PLBD2 (Phospholipase B-like) in Sus scrofa

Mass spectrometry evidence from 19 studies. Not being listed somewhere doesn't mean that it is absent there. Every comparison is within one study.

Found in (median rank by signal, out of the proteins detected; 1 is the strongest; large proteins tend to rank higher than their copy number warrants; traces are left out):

- sperm	rank 600 of 1700 (1 study)
- sperm	rank 620 of 1800 (1 study)
- kidney	rank 1300 of 3300 (1 study)
- blood plasma	rank 710 of 1000 (1 study)
- pancreatic ductal organoids	rank 2100 of 8300 (1 study)
- heart	rank 1200 of 2400 (1 study)
- lung	rank 1800 of 4600 (1 study)
- pancreas	rank 2100 of 6500 (2 studies, 1700 to 2600)
- caudate nucleus	rank 1900 of 5100 (1 study)
- endometrium	rank 2000 of 5100 (1 study)
- lung	rank 2200 of 6100 (1 study)
- anterior pituitary cells	rank 2400 of 6400 (1 study)
- cerebral cortex	rank 2100 of 4600 (1 study)
- liver	rank 2600 of 5600 (1 study)
- left atrium	rank 2800 of 5200 (1 study)
- heart left ventricle	rank 2400 of 3500 (1 study)
- right atrium	rank 3000 of 5200 (1 study)
- longissimus dorsi muscle	rank 3300 of 5100 (1 study)

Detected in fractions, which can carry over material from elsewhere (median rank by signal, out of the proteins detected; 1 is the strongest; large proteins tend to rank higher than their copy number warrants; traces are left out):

- seminal plasma, extracellular vesicles	rank 380 of 1500 (2 studies, 340 to 430)